Danio rerio mtpn, Myotrophin [Q7T2B9]

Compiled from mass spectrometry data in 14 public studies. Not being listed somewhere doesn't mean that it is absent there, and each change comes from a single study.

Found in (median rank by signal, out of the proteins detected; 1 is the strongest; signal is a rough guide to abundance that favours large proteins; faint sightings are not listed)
• retina; no. 82 of 1300 (1 study)
• larval trunk; no. 340 of 5700 (1 study)
• brain; no. 130 of 800 (1 study)
• endothelial cells; no. 260 of 2000 (1 study)
• ventricle; no. 660 of 5000 (1 study)
• liver; no. 750 of 5200 (1 study)
• eye; no. 550 of 2700 (1 study)
• atrium; no. 850 of 5300 (1 study)
• medulla oblongata; no. 310 of 580 (1 study)
• heart; no. 460 of 1200 (1 study)
• sperm; no. 1900 of 4700 (1 study)
• larva; no. 2400 of 6000 (1 study)
• embryo; no. 2800 of 5700 (2 studies, 820 to 4800)
• PAC2 cells; no. 4000 of 6400 (1 study)